guaA3, GMP synthase [glutamine-hydrolyzing] in Rhizobium favelukesii

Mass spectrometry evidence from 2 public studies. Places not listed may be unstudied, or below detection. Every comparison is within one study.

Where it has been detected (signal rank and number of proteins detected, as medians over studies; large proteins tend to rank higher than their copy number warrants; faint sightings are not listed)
  cultured cells; rank 300 of 3300 (1 study)

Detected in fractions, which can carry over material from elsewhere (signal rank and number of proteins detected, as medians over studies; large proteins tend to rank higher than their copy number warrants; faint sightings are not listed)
  cultured cells, cytosol; rank 210 of 1800 (1 study)
  cultured cells, membranes; rank 310 of 2800 (1 study)